**Chlorocebus sabaeus LDLR – Low density lipoprotein receptor**

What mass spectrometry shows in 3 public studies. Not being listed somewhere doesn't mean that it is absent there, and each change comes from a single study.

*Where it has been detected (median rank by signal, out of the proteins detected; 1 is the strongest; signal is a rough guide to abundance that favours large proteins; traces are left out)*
- COS-7 cells; #1900 of 7900 (1 study)
- Vero E6 cells; #2800 of 6100 (1 study)
- Vero E6 cells (Chlorocebus sabaeus with Severe acute respiratory syndrome coronavirus 2); #2400 of 3900 (2 studies, 680 to 4100)

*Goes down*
- Vero E6 African green monkey kidney cells; SARS-CoV-2 infection (24 h) vs mock: 1.7-fold (n=3)